bdh2, Dehydrogenase/reductase SDR family member 6 in Danio rerio

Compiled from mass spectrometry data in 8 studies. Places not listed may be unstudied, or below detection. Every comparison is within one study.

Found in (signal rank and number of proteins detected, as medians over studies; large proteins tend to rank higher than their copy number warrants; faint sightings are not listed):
  larval trunk  rank 980 of 5700 (1 study)
  liver  rank 1000 of 5200 (1 study)
  atrium  rank 1100 of 5300 (1 study)
  sperm  rank 1200 of 4700 (1 study)
  embryo  rank 1500 of 5700 (2 studies, 1300 to 1600)
  ventricle  rank 1500 of 5000 (1 study)
  gastrointestinal tract  rank 1100 of 1700 (1 study)
  PAC2 cells  rank 2100 of 6400 (1 study)

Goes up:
  day 28 (late stationary phase) vs day 4 (early exponential phase) [zebrafish PAC2 embryonic cell line cultured cells]: 1.6× (n=3)